**atp18 (ATP synthase subunit J, mitochondrial), Schizosaccharomyces pombe**

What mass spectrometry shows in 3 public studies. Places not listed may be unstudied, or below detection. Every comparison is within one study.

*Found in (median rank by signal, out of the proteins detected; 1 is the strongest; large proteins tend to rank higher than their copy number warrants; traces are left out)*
- cultured cells  no. 1900 of 3600 (1 study)

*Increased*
- phosphate-free medium for 8 h vs before starvation, in Schizosaccharomyces pombe whole-cell lysates: 1.6x
- phosphate-free medium for 12 h vs before starvation, in Schizosaccharomyces pombe whole-cell lysates: 1.8x
- phosphate-free medium for 24 h vs before starvation, in Schizosaccharomyces pombe whole-cell lysates: 2.4x
- phosphate starvation for 12 h vs phosphate-replete medium, in culture medium of Schizosaccharomyces pombe cells grown in defined synthetic medium for 12 h: 1.9x (n=3)